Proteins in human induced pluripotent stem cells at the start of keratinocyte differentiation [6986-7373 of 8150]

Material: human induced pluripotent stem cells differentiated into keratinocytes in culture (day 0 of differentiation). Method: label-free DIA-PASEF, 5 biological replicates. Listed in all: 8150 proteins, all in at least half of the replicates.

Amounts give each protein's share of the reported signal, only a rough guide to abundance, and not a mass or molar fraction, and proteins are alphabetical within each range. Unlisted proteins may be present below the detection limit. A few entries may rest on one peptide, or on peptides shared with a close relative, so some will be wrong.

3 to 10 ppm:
* Kynurenine/alpha-aminoadipate aminotransferase, mitochondrial (AADAT) [Q8N5Z0]
* ATP-binding cassette sub-family B member 10, mitochondrial (ABCB10) [Q9NRK6]
* ATP-binding cassette sub-family C member 5 (ABCC5) [O15440]
* Protein Abitram (ABITRAM) [Q9NX38]
* Acyl-coenzyme A thioesterase 11 (ACOT11) [Q8WXI4]
* Disintegrin and metalloproteinase domain-containing protein 33 (ADAM33) [Q9BZ11]
* Disintegrin and metalloproteinase domain-containing protein 9 (ADAM9) [Q13443]
* Double-stranded RNA-specific editase 1 (ADARB1) [P78563]
* Adenylate cyclase type 6 (ADCY6) [O43306]
* ADP-ribosylhydrolase ARH1 (ADPRH) [P54922]
* Actin filament-associated protein 1 (AFAP1) [Q8N556]
* Aryl hydrocarbon receptor (AHR) [P35869]
* Adenylate kinase isoenzyme 6 (AK6) [Q9Y3D8]
* 5-aminolevulinate synthase, non-specific, mitochondrial (ALAS1) [P13196]
* Mitochondrial 10-formyltetrahydrofolate dehydrogenase (ALDH1L2) [Q3SY69]
* Nuclear protein AMMECR1 (AMMECR1) [Q9Y4X0]
* Anaphase-promoting complex subunit 11 (ANAPC11) [Q9NYG5]
* Ankyrin repeat domain-containing protein 16 (ANKRD16) [Q6P6B7]
* AP-4 complex subunit beta-1 (AP4B1) [Q9Y6B7]
* Adenomatous polyposis coli protein (APC) [P25054]
* Rho GTPase-activating protein 18 (ARHGAP18) [Q8N392]
* Rho GTPase-activating protein 27 (ARHGAP27) [Q6ZUM4]
* Rho guanine nucleotide exchange factor 11 (ARHGEF11) [O15085]
* Rho guanine nucleotide exchange factor 17 (ARHGEF17) [Q96PE2]
* ADP-ribosylation factor-like protein 17 (ARL17A) [Q8IVW1]
* Arrestin domain-containing protein 1 (ARRDC1) [Q8N5I2]
* Aspartate beta-hydroxylase domain-containing protein 2 (ASPHD2) [Q6ICH7]
* ATP synthase subunit epsilon-like protein, mitochondrial (ATP5F1EP2) [Q5VTU8]
* Probable phospholipid-transporting ATPase IIB (ATP9B) [O43861]
* UDP-GlcNAc:betaGal beta-1,3-N-acetylglucosaminyltransferase 7 (B3GNT7) [Q8NFL0]
* Transcription regulator protein BACH1 (BACH1) [O14867]
* Bcl2-associated agonist of cell death (BAD) [Q92934]
* Bromodomain adjacent to zinc finger domain protein 2B (BAZ2B) [Q9UIF8]
* BBSome complex member BBS1 (BBS1) [Q8NFJ9]
* BBSome complex member BBS7 (BBS7) [Q8IWZ6]
* Biogenesis of lysosome-related organelles complex 1 subunit 1 (BLOC1S1) [P78537]
* Zinc finger protein basonuclin-2 (BNC2) [Q6ZN30]
* Biorientation of chromosomes in cell division protein 1 (BOD1) [Q96IK1]
* Bcl-2-related ovarian killer protein (BOK) [Q9UMX3]
* Membrane protein BRI3 (BRI3) [O95415]
* Breast cancer metastasis-suppressor 1-like protein (BRMS1L) [Q5PSV4]
* UPF0711 protein C18orf21 (C18orf21) [Q32NC0]
* Protein C1orf43 (C1orf43) [Q9BWL3]
* Uncharacterized protein C5orf52 (C5orf52) [A6NGY3]
* VWFA and cache domain-containing protein 1 (CACHD1) [Q5VU97]
* Voltage-dependent L-type calcium channel subunit beta-3 (CACNB3) [P54284]
* Calcium-dependent secretion activator 1 (CADPS) [Q9ULU8]
* Calretinin (CALB2) [P22676]
* Calcium/calmodulin-dependent protein kinase type IV (CAMK4) [Q16566]
* Calcium/calmodulin-dependent protein kinase kinase 1 (CAMKK1) [Q8N5S9]
* Calpain-6 (CAPN6) [Q9Y6Q1]
* Caspase-7 (CASP7) [P55210]
* Caveolin-1 (CAV1) [Q03135]
* Coiled-coil domain-containing protein 102A (CCDC102A) [Q96A19]
* Coiled-coil domain-containing protein 14 (CCDC14) [Q49A88]
* Leukocyte surface antigen CD47 (CD47) [Q08722]
* Cell division cycle-associated protein 7 (CDCA7) [Q9BWT1]
* Cyclin-dependent kinase-like 5 (CDKL5) [O76039]
* Cyclin-dependent kinase inhibitor 3 (CDKN3) [Q16667]
* Centrosomal protein of 63 kDa (CEP63) [Q96MT8]
* Chromodomain-helicase-DNA-binding protein 6 (CHD6) [Q8TD26]
* E3 ubiquitin-protein ligase CHFR (CHFR) [Q96EP1]
* Charged multivesicular body protein 4c (CHMP4C) [Q96CF2]
* Carbohydrate sulfotransferase 7 (CHST7) [Q9NS84]
* Chromosome transmission fidelity protein 8 homolog (CHTF8) [P0CG13]
* Calmegin (CLGN) [O14967]
* Dual specificity protein kinase CLK3 (CLK3) [P49761]
* COX assembly mitochondrial protein homolog (CMC1) [Q7Z7K0]
* CKLF-like MARVEL transmembrane domain-containing protein 6 (CMTM6) [Q9NX76]
* Cytochrome c oxidase assembly factor 1 homolog (COA1) [Q9GZY4]
* Cordon-bleu protein-like 1 (COBLL1) [Q53SF7]
* Collagen alpha-2(I) chain (COL1A2) [P08123]
* Collagen alpha-6(IV) chain (COL4A6) [Q14031]
* Centrosomal P4.1-associated protein (CPAP) [Q9HC77]
* Copine-2 (CPNE2) [Q96FN4]
* Copine-8 (CPNE8) [Q86YQ8]
* Carboxypeptidase Q (CPQ) [Q9Y646]
* Beta-crystallin B1 (CRYBB1) [P53674]
* Lambda-crystallin homolog (CRYL1) [Q9Y2S2]
* Catenin delta-2 (CTNND2) [Q9UQB3]
* Procathepsin L (CTSL) [P07711]
* Cortactin-binding protein 2 (CTTNBP2) [Q8WZ74]
* Cytochrome b5 (CYB5A) [P00167]
* Ubiquitin carboxyl-terminal hydrolase CYLD (CYLD) [Q9NQC7]
* Sterol 26-hydroxylase, mitochondrial (CYP27A1) [Q02318]
* Cytochrome P450 2U1 (CYP2U1) [Q7Z449]
* Cytohesin-3 (CYTH3) [O43739]
* DDB1- and CUL4-associated factor 10 (DCAF10) [Q5QP82]
* Discoidin, CUB and LCCL domain-containing protein 2 (DCBLD2) [Q96PD2]
* Probable ATP-dependent RNA helicase DDX60 (DDX60) [Q8IY21]
* DENN domain-containing protein 1C (DENND1C) [Q8IV53]
* DENN domain-containing protein 5B (DENND5B) [Q6ZUT9]
* Divergent protein kinase domain 1A (DIPK1A) [Q5T7M9]
* DnaJ homolog subfamily B member 14 (DNAJB14) [Q8TBM8]
* DnaJ homolog subfamily C member 30, mitochondrial (DNAJC30) [Q96LL9]
* Deoxyribonuclease-1 (DNASE1) [P24855]
* Protein DOP1A (DOP1A) [Q5JWR5]
* Dolichol-phosphate mannosyltransferase subunit 3 (DPM3) [Q9P2X0]
* Probable C-mannosyltransferase DPY19L4 (DPY19L4) [Q7Z388]
* Desmocollin-3 (DSC3) [Q14574]
* Dual specificity protein phosphatase 16 (DUSP16) [Q9BY84]
* Dynein light chain Tctex-type 3 (DYNLT3) [P51808]
* Transcription factor E2F6 (E2F6) [O75461]
* Ephrin-B1 (EFNB1) [P98172]
* Egl nine homolog 1 (EGLN1) [Q9GZT9]
* Zinc phosphodiesterase ELAC protein 1 (ELAC1) [Q9H777]
* Embigin (EMB) [Q6PCB8]
* EMILIN-1 (EMILIN1) [Q9Y6C2]
* Ectonucleotide pyrophosphatase/phosphodiesterase family member 5 (ENPP5) [Q9UJA9]
* Ectonucleoside triphosphate diphosphohydrolase 4 (ENTPD4) [Q9Y227]
* Ectonucleoside triphosphate diphosphohydrolase 6 (ENTPD6) [O75354]
* Band 4.1-like protein 1 (EPB41L1) [Q9H4G0]
* Bifunctional epoxide hydrolase 2 (EPHX2) [P34913]
* Steroid hormone receptor ERR1 (ESRRA) [P11474]
* Ethanolamine kinase 2 (ETNK2) [Q9NVF9]
* Ena/VASP-like protein (EVL) [Q9UI08]
* Fatty acid desaturase 3 (FADS3) [Q9Y5Q0]
* Protein FAM210B, mitochondrial (FAM210B) [Q96KR6]
* Fanconi anemia group E protein (FANCE) [Q9HB96]
* Protocadherin Fat 1 (FAT1) [Q14517]
* Fructose-1,6-bisphosphatase 1 (FBP1) [P09467]
* F-box only protein 11 (FBXO11) [Q86XK2]
* F-box only protein 44 (FBXO44) [Q9H4M3]
* F-box/SPRY domain-containing protein 1 (FBXO45) [P0C2W1]
* F-BAR domain only protein 2 (FCHO2) [Q0JRZ9]
* Ferry endosomal RAB5 effector complex subunit 3 (FERRY3) [Q9NQ89]
* FIGNL1-interacting regulator of recombination and mitosis (FIRRM) [Q9NSG2]
* Peptidyl-prolyl cis-trans isomerase FKBP14 (FKBP14) [Q9NWM8]
* Peptidyl-prolyl cis-trans isomerase FKBP7 (FKBP7) [Q9Y680]
* Leucine-rich repeat transmembrane protein FLRT3 (FLRT3) [Q9NZU0]
* Formin-like protein 3 (FMNL3) [Q8IVF7]
* Protein FRA10AC1 (FRA10AC1) [Q70Z53]
* 40S small subunit processome assembly factor 1 (FSAF1) [Q8NDD1]
* Ferritin, mitochondrial (FTMT) [Q8N4E7]
* GRB2-associated-binding protein 2 (GAB2) [Q9UQC2]
* Polypeptide N-acetylgalactosaminyltransferase 11 (GALNT11) [Q8NCW6]
* Beta-1,3-galactosyl-O-glycosyl-glycoprotein beta-1,6-N-acetylglucosaminyltransferase (GCNT1) [Q02742]
* Glucose-induced degradation protein 4 homolog (GID4) [Q8IVV7]
* Glycoprotein integral membrane protein 1 (GINM1) [Q9NU53]
* N-acetylglucosamine-1-phosphotransferase subunits alpha/beta (GNPTAB) [Q3T906]
* Golgin subfamily A member 1 (GOLGA1) [Q92805]
* GOLGA6L3 [A6NEY3]
* G patch domain-containing protein 1 (GPATCH1) [Q9BRR8]
* Vasculin (GPBP1) [Q86WP2]
* GPN-loop GTPase 2 (GPN2) [Q9H9Y4]
* G protein-coupled receptor associated sorting protein 3 (GPRASP3) [Q6PI77]
* GREB1-like protein (GREB1L) [Q9C091]
* tRNA-queuosine alpha-mannosyltransferase (GTDC1) [Q4AE62]
* 5-taurinomethyluridine-[tRNA] synthase subunit GTPB3, mitochondrial (GTPBP3) [Q969Y2]
* Intracellular hyaluronan-binding protein 4 (HABP4) [Q5JVS0]
* Heat shock 70 kDa protein 12B (HSPA12B) [Q96MM6]
* Intraflagellar transport protein 70A (IFT70A) [Q86WT1]
* Inhibitor of growth protein 2 (ING2) [Q9H160]
* INO80 complex subunit E (INO80E) [Q8NBZ0]
* Inositol polyphosphate-5-phosphatase A (INPP5A) [Q14642]
* Interleukin-1 receptor-associated kinase 1 (IRAK1) [P51617]
* Inositol 1,4,5-trisphosphate receptor-interacting protein (ITPRIP) [Q8IWB1]
* Protein jagged-1 (JAG1) [P78504]
* Kelch repeat and BTB domain-containing protein 2 (KBTBD2) [Q8IY47]
* BTB/POZ domain-containing protein KCTD21 (KCTD21) [Q4G0X4]
* BTB/POZ domain-containing protein KCTD9 (KCTD9) [Q7L273]
* Kelch-like protein 26 (KLHL26) [Q53HC5]
* La-related protein 6 (LARP6) [Q9BRS8]
* LIM and senescent cell antigen-like-containing domain protein 2 (LIMS2) [Q7Z4I7]
* Protein lin-54 homolog (LIN54) [Q6MZP7]
* Lysyl oxidase homolog 2 (LOXL2) [Q9Y4K0]
* Phosphatidate phosphatase LPIN2 (LPIN2) [Q92539]
* Leucine-rich repeat-containing protein 28 (LRRC28) [Q86X40]
* MAP kinase-activating death domain protein (MADD) [Q8WXG6]
* Microtubule-associated protein 1A (MAP1A) [P78559]
* Microtubule-associated serine/threonine-protein kinase 3 (MAST3) [O60307]
* S-adenosylmethionine synthase isoform type-1 (MAT1A) [Q00266]
* Membrane-bound glycerophospholipid O-acyltransferase 1 (MBOAT1) [Q6ZNC8]
* Membrane-bound transcription factor site-1 protease (MBTPS1) [Q14703]
* Colorectal mutant cancer protein (MCC) [P23508]
* Methylmalonyl-CoA epimerase, mitochondrial (MCEE) [Q96PE7]
* Calcium uniporter regulatory subunit MCUb, mitochondrial (MCUB) [Q9NWR8]
* Mediator of RNA polymerase II transcription subunit 13-like (MED13L) [Q71F56]
* Mediator of RNA polymerase II transcription subunit 26 (MED26) [O95402]
* Mediator of RNA polymerase II transcription subunit 6 (MED6) [O75586]
* Myocyte-specific enhancer factor 2D (MEF2D) [Q14814]
* Lysosomal dipeptide transporter MFSD1 (MFSD1) [Q9H3U5]
* MIF4G domain-containing protein (MIF4GD) [A9UHW6]
* Mirror-image polydactyly gene 1 protein (MIPOL1) [Q8TD10]
* Mixed lineage kinase domain-like protein (MLKL) [Q8NB16]
* Molybdenum cofactor biosynthesis protein 1 (MOCS1) [Q9NZB8]
* Molybdopterin synthase catalytic subunit (MOCS2) [O96007]
* Mitochondrial pyruvate carrier 1 (MPC1) [Q9Y5U8]
* MORF4 family-associated protein 1 (MRFAP1) [Q9Y605]
* Male-specific lethal 1 homolog (MSL1) [Q68DK7]
* Methionine-R-sulfoxide reductase B2, mitochondrial (MSRB2) [Q9Y3D2]
* Myotubularin-related protein 10 (MTMR10) [Q9NXD2]
* Phosphatidylinositol-3-phosphate phosphatase MTMR7 (MTMR7) [Q9Y216]
* Myosin-7 (MYH7) [P12883]
* N-alpha-acetyltransferase 80 (NAA80) [Q93015]
* Next to BRCA1 gene 1 protein (NBR1) [Q14596]
* Nuclear receptor coactivator 4 (NCOA4) [Q13772]
* Nuclear distribution protein nudE-like 1 (NDEL1) [Q9GZM8]
* NEDD4 family-interacting protein 2 (NDFIP2) [Q9NV92]
* Bifunctional heparan sulfate N-deacetylase/N-sulfotransferase 1 (NDST1) [P52848]
* NADH dehydrogenase (ubiquinone) complex I, assembly factor 6 (NDUFAF6) [Q330K2]
* NADH dehydrogenase [ubiquinone] 1 beta subcomplex subunit 8, mitochondrial (NDUFB8) [O95169]
* Neuroepithelial cell-transforming gene 1 protein (NET1) [Q7Z628]
* Sialidase-3 (NEU3) [Q9UQ49]
* Nuclear factor of activated T-cells, cytoplasmic 3 (NFATC3) [Q12968]
* Nuclear factor of activated T-cells, cytoplasmic 4 (NFATC4) [Q14934]
* Magnesium transporter NIPA2 (NIPA2) [Q8N8Q9]
* Nicotinamide/nicotinic acid mononucleotide adenylyltransferase 1 (NMNAT1) [Q9HAN9]
* Glucocorticoid receptor (NR3C1) [P04150]
* Nuclear receptor-binding factor 2 (NRBF2) [Q96F24]
* NUAK family SNF1-like kinase 2 (NUAK2) [Q9H093]
* Acyl-coenzyme A diphosphatase NUDT19 (NUDT19) [A8MXV4]
* 2'-5'-oligoadenylate synthase 3 (OAS3) [Q9Y6K5]
* Centriole and centriolar satellite protein OFD1 (OFD1) [O75665]
* N-glycosylase/DNA lyase (OGG1) [O15527]
* Proton-activated chloride channel (PACC1) [Q9H813]
* Paralemmin-3 (PALM3) [A6NDB9]
* Beta-parvin (PARVB) [Q9HBI1]
* InaD-like protein (PATJ) [Q8NI35]
* Protocadherin gamma-B4 (PCDHGB4) [Q9UN71]
* High affinity 3',5'-cyclic-AMP phosphodiesterase 7A (PDE7A) [Q13946]
* [Pyruvate dehydrogenase [acetyl-transferring]]-phosphatase 2, mitochondrial (PDP2) [Q9P2J9]
* E3 ubiquitin-protein ligase PDZRN3 (PDZRN3) [Q9UPQ7]
* Peroxisomal ATPase PEX6 (PEX6) [Q13608]
* GPI-N-acetylgalactosamine transferase PGAP4 (PGAP4) [Q9BRR3]
* PHD finger protein 1 (PHF1) [O43189]
* GPI ethanolamine phosphate transferase 1 (PIGN) [O95427]
* GPI alpha-1,4-mannosyltransferase I, stabilizing subunit (PIGX) [Q8TBF5]
* Phosphatidylinositol 4,5-bisphosphate 3-kinase catalytic subunit alpha isoform (PIK3CA) [P42336]
* Phosphatidylinositol 4,5-bisphosphate 3-kinase catalytic subunit delta isoform (PIK3CD) [O00329]
* Cytosolic phospholipase A2 (PLA2G4A) [P47712]
* Pleckstrin homology domain-containing family M member 2 (PLEKHM2) [Q8IWE5]
* Patatin-like phospholipase domain-containing protein 2 (PNPLA2) [Q96AD5]
* Protein POF1B (POF1B) [Q8WVV4]
* Protein O-mannosyl-transferase 1 (POMT1) [Q9Y6A1]
* Phosphopantothenoylcysteine decarboxylase (PPCDC) [Q96CD2]
* Inositol hexakisphosphate and diphosphoinositol-pentakisphosphate kinase 1 (PPIP5K1) [Q6PFW1]
* Protein phosphatase 1 regulatory subunit 14A (PPP1R14A) [Q96A00]
* Protein phosphatase 1 regulatory subunit 37 (PPP1R37) [O75864]
* Protein kinase C theta type (PRKCQ) [Q04759]
* Major prion protein (PRNP) [P04156]
* Proline-rich protein 12 (PRR12) [Q9ULL5]
* Pentatricopeptide repeat-containing protein 2, mitochondrial (PTCD2) [Q8WV60]
* Pleiotrophin (PTN) [P21246]
* Prostate tumor-overexpressed gene 1 protein (PTOV1) [Q86YD1]
* Receptor-type tyrosine-protein phosphatase eta (PTPRJ) [Q12913]
* tRNA pseudouridine synthase-like 1 (PUSL1) [Q8N0Z8]
* Poliovirus receptor (PVR) [P15151]
* Pygopus homolog 2 (PYGO2) [Q9BRQ0]
* Pyridine nucleotide-disulfide oxidoreductase domain-containing protein 1 (PYROXD1) [Q8WU10]
* R3H domain-containing protein 2 (R3HDM2) [Q9Y2K5]
* Ras-related protein Rab-30 (RAB30) [Q15771]
* Rab-3A-interacting protein (RAB3IP) [Q96QF0]
* DNA repair and recombination protein RAD54-like (RAD54L) [Q92698]
* Rap1 GTPase-activating protein 1 (RAP1GAP) [P47736]
* Rap guanine nucleotide exchange factor 2 (RAPGEF2) [Q9Y4G8]
* Retinoic acid receptor gamma (RARG) [P13631]
* Ras association domain-containing protein 2 (RASSF2) [P50749]
* Ras association domain-containing protein 3 (RASSF3) [Q86WH2]
* Retinoblastoma-like protein 1 (RBL1) [P28749]
* Retinoblastoma-like protein 2 (RBL2) [Q08999]
* RNA-binding motif, single-stranded-interacting protein 2 (RBMS2) [Q15434]
* Calcipressin-1 (RCAN1) [P53805]
* RCC1 and BTB domain-containing protein 1 (RCBTB1) [Q8NDN9]
* Rhomboid-related protein 4 (RHBDD1) [Q8TEB9]
* Beta-citrylglutamate synthase B (RIMKLB) [Q9ULI2]
* Ras and Rab interactor 2 (RIN2) [Q8WYP3]
* Ribonuclease H1 (RNASEH1) [O60930]
* Ribonuclease T2 (RNASET2) [O00584]
* RING finger protein 141 (RNF141) [Q8WVD5]
* E3 ubiquitin-protein ligase RNF187 (RNF187) [Q5TA31]
* Ribonuclease P protein subunit p25 (RPP25) [Q9BUL9]
* Radical S-adenosyl methionine domain-containing protein 1, mitochondrial (RSAD1) [Q9HA92]
* RING finger and SPRY domain-containing protein 1 (RSPRY1) [Q96DX4]
* Serine/Arginine-related protein 53 (RSRC1) [Q96IZ7]
* Retrotransposon Gag-like protein 8C (RTL8C) [A6ZKI3]
* RUN and FYVE domain-containing protein 2 (RUFY2) [Q8WXA3]
* Retinoic acid receptor RXR-beta (RXRB) [P28702]
* Protein S100-A7 (S100A7) [P31151]
* Sodium channel and clathrin linker 1 (SCLT1) [Q96NL6]
* Protein-associating with the carboxyl-terminal domain of ezrin (SCYL3) [Q8IZE3]
* Semaphorin-3A (SEMA3A) [Q14563]
* Semaphorin-3C (SEMA3C) [Q99985]
* Semaphorin-4D (SEMA4D) [Q92854]
* Serine incorporator 3 (SERINC3) [Q13530]
* 14-3-3 protein sigma (SFN) [P31947]
* Vesicle transport protein SFT2B (SFT2D2) [O95562]
* SH3 domain-binding protein 5-like (SH3BP5L) [Q7L8J4]
* NAD-dependent protein deacetylase sirtuin-2 (SIRT2) [Q8IXJ6]
* Sialin (SLC17A5) [Q9NRA2]
* Excitatory amino acid transporter 1 (SLC1A3) [P43003]
* Zinc transporter 6 (SLC30A6) [Q6NXT4]
* Solute carrier family 35 member B1 (SLC35B1) [P78383]
* Cystine/glutamate transporter (SLC7A11) [Q9UPY5]
* Schlafen family member 5 (SLFN5) [Q08AF3]
* Structural maintenance of chromosomes protein 1B (SMC1B) [Q8NDV3]
* snRNA-activating protein complex subunit 2 (SNAPC2) [Q13487]
* Sorting nexin-14 (SNX14) [Q9Y5W7]
* Sorting nexin-16 (SNX16) [P57768]
* Sorting nexin-21 (SNX21) [Q969T3]
* Sorting nexin-25 (SNX25) [Q9H3E2]
* Sterol O-acyltransferase 1 (SOAT1) [P35610]
* Spermatogenesis-associated protein 20 (SPATA20) [Q8TB22]
* Spermatogenesis-associated protein 33 (SPATA33) [Q96N06]
* Speckle-type POZ protein (SPOP) [O43791]
* Protein SREK1IP1 (SREK1IP1) [Q8N9Q2]
* SLIT-ROBO Rho GTPase-activating protein 3 (SRGAP3) [O43295]
* START domain-containing protein 10 (STARD10) [Q9Y365]
* CST complex subunit STN1 (STN1) [Q9H668]
* Syntaxin-1B (STX1B) [P61266]
* Small vasohibin-binding protein (SVBP) [Q8N300]
* Synapsin-1 (SYN1) [P17600]
* Protein SYS1 homolog (SYS1) [Q8N2H4]
* Synaptotagmin-like protein 1 (SYTL1) [Q8IYJ3]
* Transforming acidic coiled-coil-containing protein 1 (TACC1) [O75410]
* Protein TANC1 (TANC1) [Q9C0D5]
* Serine/threonine-protein kinase TAO3 (TAOK3) [Q9H2K8]
* TBC1 domain family member 2A (TBC1D2) [Q9BYX2]
* TBC1 domain family member 9 (TBC1D9) [Q6ZT07]
* F-box-like/WD repeat-containing protein TBL1X (TBL1X) [O60907]
* Transcription factor 4 (TCF4) [P15884]
* Transcobalamin-2 (TCN2) [P20062]
* Transcription factor E3 (TFE3) [P19532]
* TCF3 fusion partner (TFPT) [P0C1Z6]
* Protein-glutamine gamma-glutamyltransferase 2 (TGM2) [P21980]
* Thrombospondin-3 (THBS3) [P49746]
* Rho guanine nucleotide exchange factor TIAM1 (TIAM1) [Q13009]
* Transmembrane and coiled-coil domain-containing protein 6 (TMCO6) [Q96DC7]
* Transmembrane protein 131-like (TMEM131L) [A2VDJ0]
* Transmembrane protein 184C (TMEM184C) [Q9NVA4]
* Transmembrane protein 231 (TMEM231) [Q9H6L2]
* Transmembrane protein 242 (TMEM242) [Q9NWH2]
* Transmembrane protein 263 (TMEM263) [Q8WUH6]
* Transmembrane protein 59 (TMEM59) [Q9BXS4]
* Transmembrane protein 69 (TMEM69) [Q5SWH9]
* Transmembrane protein 94 (TMEM94) [Q12767]
* Non-receptor tyrosine-protein kinase TNK1 (TNK1) [Q13470]
* Translocating chain-associated membrane protein 2 (TRAM2) [Q15035]
* E3 ubiquitin-protein ligase TRIM36 (TRIM36) [Q9NQ86]
* E3 ubiquitin-protein ligase TRIM63 (TRIM63) [Q969Q1]
* E3 ubiquitin-protein ligase TRIM68 (TRIM68) [Q6AZZ1]
* Probable E3 ubiquitin-protein ligase TRIML2 (TRIML2) [Q8N7C3]
* tRNA methyltransferase 10 homolog A (TRMT10A) [Q8TBZ6]
* Transient receptor potential cation channel subfamily M member 4 (TRPM4) [Q8TD43]
* Tetratricopeptide repeat protein 7A (TTC7A) [Q9ULT0]
* Protein tweety homolog 3 (TTYH3) [Q9C0H2]
* Tubulin epsilon chain (TUBE1) [Q9UJT0]
* Gamma-tubulin complex component 5 (TUBGCP5) [Q96RT8]
* Tuftelin (TUFT1) [Q9NNX1]
* Twinkle mtDNA helicase (TWNK) [Q96RR1]
* Thioredoxin-interacting protein (TXNIP) [Q9H3M7]
* Ubiquitin-associated and SH3 domain-containing protein B (UBASH3B) [Q8TF42]
* Ubiquitin-like protein 3 (UBL3) [O95164]
* RING finger protein 37 (UBOX5) [O94941]
* UBX domain-containing protein 2A (UBXN2A) [P68543]
* Ubiquitin-conjugating enzyme E2 variant 3 (UEVLD) [Q8IX04]
* UDP-glucose:glycoprotein glucosyltransferase 2 (UGGT2) [Q9NYU1]
* Ubiquitin carboxyl-terminal hydrolase 30 (USP30) [Q70CQ3]
* Ubiquitin carboxyl-terminal hydrolase 43 (USP43) [Q70EL4]
* Vasorin (VASN) [Q6EMK4]
* Intermembrane lipid transfer protein VPS13B (VPS13B) [Q7Z7G8]
* Actin-binding protein WASF3 (WASF3) [Q9UPY6]
* WD and tetratricopeptide repeats protein 1 (WDTC1) [Q8N5D0]
* NEDD4-like E3 ubiquitin-protein ligase WWP1 (WWP1) [Q9H0M0]
* Xylulose kinase (XYLB) [O75191]
* Zinc finger and BTB domain-containing protein 11 (ZBTB11) [O95625]
* Zinc finger and BTB domain-containing protein 34 (ZBTB34) [Q8NCN2]
* Zinc finger and BTB domain-containing protein 40 (ZBTB40) [Q9NUA8]
* Zinc finger and BTB domain-containing protein 43 (ZBTB43) [O43298]
* Zinc finger and BTB domain-containing protein 9 (ZBTB9) [Q96C00]
* Zinc finger CCCH domain-containing protein 10 (ZC3H10) [Q96K80]
* Zinc finger CCCH domain-containing protein 3 (ZC3H3) [Q8IXZ2]
* Zinc finger CCHC-type and RNA-binding motif-containing protein 1 (ZCRB1) [Q8TBF4]
* Palmitoyltransferase ZDHHC18 (ZDHHC18) [Q9NUE0]
* Palmitoyltransferase ZDHHC3 (ZDHHC3) [Q9NYG2]
* Zinc finger protein with KRAB and SCAN domains 4 (ZKSCAN4) [Q969J2]
* Zinc finger protein 195 (ZNF195) [O14628]
* Zinc finger protein 398 (ZNF398) [Q8TD17]
* Zinc finger protein 420 (ZNF420) [Q8TAQ5]
* Zinc finger protein 555 (ZNF555) [Q8NEP9]
* Zinc finger protein 586 (ZNF586) [Q9NXT0]
* Zinc finger protein 589 (ZNF589) [Q86UQ0]
* Zinc finger protein 708 (ZNF708) [P17019]
* Zinc finger protein 740 (ZNF740) [Q8NDX6]
* Zinc finger protein 808 (ZNF808) [Q8N4W9]
* Zinc finger protein 845 (ZNF845) [Q96IR2]
* Zinc finger protein 91 (ZNF91) [Q05481]
* Zinc finger and SCAN domain-containing protein 21 (ZSCAN21) [Q9Y5A6]